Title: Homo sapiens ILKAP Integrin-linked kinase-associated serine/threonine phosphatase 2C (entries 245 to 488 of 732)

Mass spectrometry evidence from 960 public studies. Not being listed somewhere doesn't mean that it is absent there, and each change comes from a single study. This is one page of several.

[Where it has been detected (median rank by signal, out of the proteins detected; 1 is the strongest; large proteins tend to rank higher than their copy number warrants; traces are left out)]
- iPSC-derived neurons: no. 2100 of 6900 (5 studies, 1300 to 3300)
- cultured cancer cells: no. 2300 of 8300 (1 study)
- BeWo b30 cells: no. 1600 of 4000 (1 study)
- Huh-7 Lunet cells: no. 1300 of 2700 (1 study)
- esophagus: no. 2000 of 5900 (2 studies, 1200 to 2700)
- PEER cells: no. 1500 of 3400 (1 study)
- SK-HEP-1 cells: no. 1600 of 3600 (1 study)
- IGROV1 cells: no. 1900 of 5200 (1 study)
- KM12SM cells: no. 2100 of 6700 (1 study)
- BJ-5ta cells: no. 2100 of 6400 (1 study)
- SUM159PT cells: no. 1900 of 5600 (5 studies, 1400 to 2700)
- NB4 cells: no. 1800 of 4900 (2 studies, 1100 to 2500)
- iPSC-derived myoblasts: no. 2000 of 5700 (1 study)
- IMR-32 cells: no. 1500 of 3200 (1 study)
- Huh7 cells: no. 2300 of 7500 (8 studies, middle half 2000 to 2700)
- BT-474 cells: no. 2000 of 5800 (4 studies, 1800 to 2900)
- K562 cells: no. 2000 of 6000 (22 studies, middle half 1600 to 2600)
- Huh1 cells: no. 2000 of 5900 (2 studies, 1900 to 2100)
- U-87 MG cells: no. 2300 of 7400 (3 studies, 2000 to 2700)
- A549-ACE2 cells (Homo sapiens with Severe acute respiratory syndrome-related coronavirus): no. 2000 of 5700 (1 study)
- U2OS cells: no. 2000 of 5900 (16 studies, middle half 1600 to 2400)
- SK-N-BE(2) cells: no. 2100 of 6600 (2 studies, 1900 to 2300)
- cervical squamous cell carcinoma cells: no. 2100 of 6300 (1 study)
- induced pluripotent stem cells: no. 2300 of 7700 (14 studies, middle half 1700 to 2700)
- T-REx-293 cells: no. 2200 of 7100 (2 studies, 2200 to 2300)
- CD8+ CAR-T cells: no. 2100 of 6400 (1 study)
- HT-1080 cells: no. 1900 of 5000 (5 studies, 1500 to 2600)
- LUHMES cells: no. 1800 of 4700 (2 studies, 1800 to 1900)
- SW620 cells: no. 2200 of 6800 (3 studies, 2200 to 2900)
- LN-229 cells: no. 1400 of 2900 (1 study)
- A549 cells (Homo sapiens with Influenza A virus): no. 2200 of 7100 (4 studies, 1400 to 3500)
- peripheral blood AML blasts: no. 2000 of 5500 (1 study)
- melanoma: no. 2300 of 7300 (3 studies, 980 to 2400)
- tumor pericytes: no. 2000 of 5600 (1 study)
- C-28/I2 cells: no. 1700 of 3800 (1 study)
- lung endothelial cells: no. 2500 of 8500 (1 study)
- HFFF-TERT fibroblasts (Homo sapiens with Human betaherpesvirus 5): no. 2300 of 7000 (2 studies, 2200 to 2300)
- Caco-2 cells (Homo sapiens with Severe acute respiratory syndrome coronavirus 2): no. 1900 of 5100 (4 studies, 1600 to 3100)
- HSB-2 cells: no. 1600 of 3300 (1 study)
- induced neurons: no. 2200 of 6700 (4 studies, 1800 to 3000)
- OVCAR-8 cells: no. 2200 of 6300 (2 studies, 2100 to 2200)
- BE(2)-C cells: no. 2000 of 5400 (2 studies, 1900 to 2100)
- OCI-AML3 cells: no. 1800 of 4300 (3 studies, 1700 to 2600)
- HFFF-TERT fibroblasts (Homo sapiens with human cytomegalovirus): no. 2100 of 5800 (1 study)
- MIA PaCa-2 cells: no. 2000 of 5600 (10 studies, middle half 1900 to 2300)
- kidney endothelial cells: no. 2500 of 8500 (1 study)
- AsPC-1 cells: no. 1700 of 4000 (3 studies, 1700 to 2000)
- peripheral blood leukocytes: no. 1700 of 4100 (1 study)
- neuroepithelial stem cells: no. 1600 of 3200 (1 study)
- pancreatic cancer cells: no. 2300 of 7000 (2 studies, 2200 to 2400)
- SW480 cells: no. 2300 of 6900 (7 studies, 1200 to 3600)
- colon goblet cells: no. 2300 of 6800 (1 study)
- acute myeloid leukemia cells: no. 1800 of 4300 (1 study)
- osteosarcoma cells: no. 2300 of 7100 (1 study)
- cancer cell lines: no. 2300 of 6900 (2 studies, 1600 to 2900)
- A549-ACE2 cells: no. 2100 of 5700 (3 studies, 1500 to 2800)
- iPSC-derived podocytes: no. 1600 of 3400 (1 study)
- oral squamous cell carcinoma: no. 1900 of 4600 (1 study)
- breast tumor: no. 1900 of 4600 (5 studies, 560 to 2500)
- hTERT RPE-1 cells: no. 2300 of 7100 (3 studies, 1200 to 2500)
- RPMI-8226 cells: no. 2200 of 6200 (2 studies, 1900 to 2400)
- HFFF2 cells (Homo sapiens with Human betaherpesvirus 5): no. 2300 of 6800 (1 study)
- skull bone marrow: no. 1800 of 4300 (1 study)
- NCI-H929 cells: no. 2600 of 8500 (1 study)
- Burkitt lymphoma tumor: no. 1900 of 4900 (1 study)
- pancreas: no. 2200 of 6200 (3 studies, 1500 to 2500)
- MUTZ-3 cells: no. 1800 of 4200 (1 study)
- diffuse intrinsic pontine glioma cells: no. 1400 of 2600 (1 study)
- NCI-H660 cells: no. 2700 of 9500 (1 study)
- monocytes (Homo sapiens with Zika virus): no. 1500 of 2800 (1 study)
- pancreatic cancer cell lines: no. 1700 of 3500 (1 study)
- giant cell tumor of bone cells: no. 2400 of 7000 (1 study)
- iPS cells: no. 2400 of 7100 (2 studies, 2300 to 2400)
- embryonic stem cells: no. 2400 of 7200 (5 studies, 1500 to 2900)
- LS1034 cells: no. 2500 of 7900 (1 study)
- pancreatic duct-like organoids: no. 2000 of 5200 (2 studies, 1600 to 2500)
- dermal microvascular endothelial cells: no. 2300 of 6700 (2 studies, 1100 to 3600)
- HaCaT cells: no. 2200 of 5800 (5 studies, 1100 to 2800)
- trophoblast stem cells: no. 2100 of 5200 (2 studies, 2000 to 2100)
- bone marrow plasma cells: no. 2000 of 4900 (2 studies, 1900 to 2200)
- OPM-2 cells: no. 2600 of 8100 (1 study)
- liver endothelial cells: no. 2700 of 8400 (1 study)
- PC-3 cells: no. 2400 of 6600 (8 studies, middle half 2100 to 3100)
- KMS-34 cells: no. 2000 of 4700 (1 study)
- Huh7 cells (Homo sapiens with SARS coronavirus): no. 2300 of 6500 (1 study)
- Huh7 cells (Homo sapiens with MERS coronavirus): no. 2400 of 6900 (1 study)
- HPAC cells: no. 1900 of 4300 (2 studies, 1700 to 2100)
- A549 cells (Homo sapiens with Severe acute respiratory syndrome coronavirus 2): no. 2000 of 4500 (3 studies, 1600 to 2400)
- PANC-1 and stellate cell co-culture: no. 1400 of 2200 (1 study)
- pericytes (Homo sapiens with Human immunodeficiency virus 1 with Severe acute respiratory syndrome coronavirus 2): no. 2400 of 6500 (1 study)
- MEG-01 cells: no. 2500 of 7300 (2 studies, 1200 to 3800)
- HK-2 cells (Homo sapiens with Severe acute respiratory syndrome coronavirus 2): no. 1900 of 4300 (1 study)
- MDA-MB-415 cells: no. 1900 of 4000 (1 study)
- MEL202 R625G-DEG cells: no. 2600 of 7900 (1 study)
- glioma stem cells: no. 2500 of 7000 (3 studies, 2500 to 2700)
- colorectal adenoma: no. 2100 of 5200 (2 studies, 1100 to 3200)
- A549 cells (Homo sapiens with Simian adenovirus Y25 with Severe acute respiratory syndrome coronavirus 2): no. 2400 of 6400 (1 study)
- SNU-387 cells: no. 2300 of 6300 (2 studies, 2300 to 2400)
- umbilical cord blood: no. 1400 of 2200 (1 study)
- brainstem organoids: no. 1600 of 3000 (1 study)
- MCF-7 cells: no. 2400 of 6400 (21 studies, middle half 2000 to 2900)
- ovarian tumor: no. 2600 of 7300 (3 studies, 2500 to 3200)
- TT cells: no. 2700 of 8100 (1 study)
- transplanted colon organoids: no. 2000 of 4700 (1 study)
- Huh7 xenograft tumor (Homo sapiens with Mus musculus): no. 2000 of 4400 (1 study)
- A431/CCKBR cells: no. 1800 of 3500 (1 study)
- HBEC3-KT cells: no. 2000 of 4600 (1 study)
- T47D cells: no. 2200 of 5200 (6 studies, 1800 to 3600)
- renal proximal tubular epithelial cells (Homo sapiens with BK polyomavirus): no. 2600 of 7500 (1 study)
- cardiac endothelial cells: no. 2800 of 8400 (1 study)
- Ewing sarcoma cells: no. 2600 of 7300 (1 study)
- A549 cells (Homo sapiens with Influenza B virus): no. 2200 of 5300 (1 study)
- BT-20 cells: no. 2300 of 6000 (2 studies, 1700 to 3000)
- SK-BR-3 cells: no. 2300 of 5600 (3 studies, 1300 to 3400)
- CD4+ CAR-T cells: no. 2200 of 5100 (1 study)
- SeAx cells: no. 1800 of 3500 (1 study)
- cerebral organoids: no. 2300 of 5700 (8 studies, middle half 1600 to 2500)
- LS174T cells: no. 2400 of 6000 (1 study)
- Kasumi-1 cells: no. 2000 of 4500 (3 studies, 1600 to 2200)
- frontal lobe: no. 1700 of 3000 (1 study)
- myoblasts: no. 1400 of 2000 (1 study)
- bladder cancer cell lines: no. 2100 of 4900 (1 study)
- kidney tubules: no. 2200 of 5000 (1 study)
- A673 cells: no. 2400 of 5900 (2 studies, 2100 to 2600)
- pericytes: no. 2500 of 6500 (1 study)
- SK-N-BE(2) cells (Homo sapiens with Human alphaherpesvirus 3): no. 2300 of 5600 (1 study)
- pericytes (Homo sapiens with Severe acute respiratory syndrome coronavirus 2): no. 2500 of 6500 (1 study)
- ES-2 cells: no. 2100 of 4800 (1 study)
- 1BR3-hTERT cells: no. 2600 of 7400 (1 study)
- coronary artery endothelial cells: no. 2100 of 4700 (3 studies, 1100 to 2400)
- RPE1 cells: no. 1900 of 3800 (4 studies, 1300 to 3000)
- WPMY-1 cells: no. 1700 of 3100 (1 study)
- pancreatic islets: no. 2400 of 5800 (2 studies, 1500 to 3200)
- HUVEC: no. 2500 of 6500 (5 studies, 2100 to 3100)
- JSQ-3 cells: no. 1800 of 3300 (1 study)
- blood outgrowth endothelial cells: no. 2800 of 8300 (1 study)
- dermal lymphatic endothelial cells: no. 2100 of 4600 (1 study)
- HMEC-1 cells: no. 1800 of 3300 (1 study)
- SK-MEL-239 cells: no. 2100 of 4700 (1 study)
- MDA-MB-231 cells: no. 2300 of 5300 (24 studies, middle half 1700 to 2700)
- head and neck squamous cell carcinoma tumor: no. 3000 of 9200 (1 study)
- gastric cancer cell lines: no. 2700 of 7500 (1 study)
- colorectal tumor: no. 2500 of 6100 (3 studies, 2100 to 2800)
- NCI-H292 cells: no. 2400 of 6000 (1 study)
- renal proximal tubular epithelial cells: no. 2700 of 7500 (1 study)
- placenta barrier model: no. 2700 of 7000 (1 study)
- A1847 cells: no. 2100 of 4400 (1 study)
- NCI-H1650 cells: no. 1800 of 3300 (1 study)
- MCF10A cells: no. 2700 of 7300 (4 studies, 2400 to 2900)
- skull: no. 2300 of 5100 (1 study)
- H1975 cells: no. 1800 of 3000 (1 study)
- iPSC-derived microglia: no. 2600 of 6700 (2 studies, 1500 to 3700)
- luminal progenitor cells: no. 2400 of 5800 (1 study)
- PL45 cells: no. 1600 of 2500 (1 study)
- EGI-1 cells: no. 2400 of 5800 (1 study)
- ME-1 cells: no. 2400 of 5800 (1 study)
- BT40 cells: no. 2200 of 4600 (1 study)
- OKF6/TERT1 cells: no. 2100 of 4100 (1 study)
- imBMEP-A cells: no. 1900 of 3500 (1 study)
- NCI-H838 cells: no. 1800 of 3100 (1 study)
- brain microvascular endothelial cells: no. 2200 of 4900 (5 studies, 2000 to 3900)
- keratinocytes: no. 2100 of 4100 (6 studies, 1500 to 3400)
- JHOC-5 cells: no. 2700 of 6900 (2 studies, 2600 to 2700)
- SK-N-SH cells (Homo sapiens with Severe acute respiratory syndrome coronavirus 2): no. 2200 of 4600 (1 study)
- 143B cells: no. 2200 of 4500 (1 study)
- urothelial cells (Homo sapiens with BK polyomavirus): no. 2800 of 7500 (1 study)
- HPNE cells: no. 2300 of 4900 (1 study)
- LP-1 cells: no. 2900 of 8100 (1 study)
- CD3+ T cells: no. 1800 of 3100 (1 study)
- A-498 cells: no. 2400 of 5300 (2 studies, 2200 to 2500)
- colon: no. 2200 of 4600 (4 studies, 1400 to 2800)
- GAMG cells: no. 2700 of 7000 (2 studies, 1900 to 3600)
- C1R cells: no. 1600 of 2200 (1 study)
- SCC-25 cells: no. 1900 of 3300 (1 study)
- urothelial cells: no. 2900 of 7500 (1 study)
- internal thoracic artery endothelial cells: no. 1800 of 3000 (1 study)
- cerebellum: no. 2000 of 3700 (3 studies, 1700 to 2000)
- 92-1 cells: no. 1800 of 2900 (1 study)
- epithelial cells: no. 1800 of 2900 (1 study)
- skin organoid epidermis: no. 2800 of 7100 (1 study)
- CaOV3 cells: no. 2300 of 5000 (1 study)
- dentate gyrus: no. 2300 of 4900 (1 study)
- OMM2.5 cells: no. 1900 of 3400 (1 study)
- H441 cells: no. 2900 of 7700 (2 studies, 2200 to 3700)
- bronchoalveolar lavage fluid: no. 2300 of 4600 (1 study)
- Expi293F cells: no. 1900 of 3400 (1 study)
- cardiac organoids: no. 2400 of 5200 (2 studies)
- DKFZ-BT40 cells: no. 2500 of 5600 (1 study)
- SCC13 cells: no. 2200 of 4400 (1 study)
- iPSC-derived cardiomyocytes: no. 2700 of 6400 (4 studies, 910 to 2900)
- iPSC-derived endothelial cells: no. 2800 of 6700 (1 study)
- pancreatic neuroendocrine neoplasm: no. 2800 of 7000 (1 study)
- colorectal cancer organoids: no. 2700 of 6300 (2 studies, 2500 to 2900)
- cortical organoids: no. 2400 of 4900 (3 studies, 1600 to 3000)
- N/TERT keratinocytes: no. 2300 of 4700 (1 study)
- bone marrow mesenchymal stem cells: no. 2500 of 5500 (2 studies)
- monocytes: no. 2000 of 3400 (2 studies, 1500 to 2400)
- myotubes: no. 2000 of 3500 (2 studies, 1300 to 2700)
- ERα-CALUX cells: no. 2300 of 4700 (1 study)
- CHLA-266 cells: no. 1800 of 2700 (1 study)
- ECRF24 cells: no. 2000 of 3300 (1 study)
- H4 cells: no. 2500 of 5100 (1 study)
- OE33 cells: no. 2300 of 4600 (2 studies, 2100 to 2600)
- DKFZ-BT66 cells: no. 2600 of 5700 (1 study)
- SU-DIPGXIII cells: no. 1800 of 2600 (1 study)
- nasal epithelium ALI culture: no. 2300 of 4300 (1 study)
- cancer-associated fibroblasts: no. 2800 of 6700 (2 studies, 1800 to 3900)
- spleen: no. 2000 of 3200 (1 study)
- conventional CD4+ T cells: no. 1900 of 3000 (1 study)
- SW1710 cells: no. 1800 of 2500 (1 study)
- HPDE cells: no. 1800 of 2500 (1 study)
- A549-hACE2 cells (Homo sapiens with Severe acute respiratory syndrome coronavirus 2): no. 2900 of 6700 (1 study)
- umbilical vein endothelial cells: no. 2600 of 5600 (4 studies, 1600 to 3300)
- differentiated neural progenitor cells: no. 2700 of 5900 (1 study)
- iPSC-derived midbrain dopaminergic neurons: no. 2900 of 6800 (2 studies, 2400 to 3300)
- regulatory T cells: no. 1900 of 3100 (1 study)
- HFFF-TERT fibroblasts (Homo sapiens with Vaccinia virus): no. 2900 of 6900 (2 studies, 2100 to 3700)
- iPSC-derived astrocytes: no. 2900 of 6900 (2 studies, 1400 to 4500)
- limbal epithelial stem cells: no. 2300 of 4100 (1 study)
- kidney tubular epithelial cells: no. 3400 of 9200 (1 study)
- OE19 cells: no. 2000 of 3200 (1 study)
- low-density neutrophils: no. 2000 of 3200 (1 study)
- HFFF-TERT fibroblasts: no. 2900 of 6900 (2 studies, 2100 to 3800)
- WM239A cells: no. 3000 of 7200 (1 study)
- ARPE-19 cells: no. 2900 of 6600 (2 studies)
- LGG275 astrocytoma cells: no. 2600 of 5300 (1 study)
- MRC-5 cells (Homo sapiens with Simian adenovirus Y25 with Severe acute respiratory syndrome coronavirus 2): no. 2700 of 5900 (1 study)
- fibroblasts (Homo sapiens with Murine respirovirus): no. 3000 of 7300 (1 study)
- liver sinusoidal endothelial cells: no. 2900 of 6800 (1 study)
- honeycomb cyst airway: no. 2100 of 3500 (1 study)
- EA.hy926 cells: no. 3200 of 7900 (2 studies, 3000 to 3300)
- fibroblasts: no. 3000 of 7000 (4 studies, 2400 to 3100)
- MRC-5 cells: no. 2500 of 4700 (2 studies, 2100 to 2800)
- kidney organoids: no. 2200 of 3800 (2 studies, 2000 to 2500)
- naive pluripotent stem cells: no. 2300 of 4300 (1 study)
- SK-N-SH cells (Homo sapiens with West Nile virus): no. 2000 of 3200 (1 study)
- lung: no. 3100 of 7300 (4 studies, 2000 to 3300)
- 2102Ep cells: no. 2000 of 3200 (1 study)
- KURAMOCHI cells: no. 2600 of 5100 (1 study)
- nasal epithelium ALI culture (Homo sapiens with Severe acute respiratory syndrome coronavirus 2): no. 2400 of 4300 (1 study)
- A549-hACE2 cells: no. 3000 of 6700 (1 study)
- differentiated neurons: no. 2100 of 3200 (1 study)
- osteoblasts: no. 3100 of 7100 (1 study)
- neutrophils: no. 2600 of 5000 (1 study)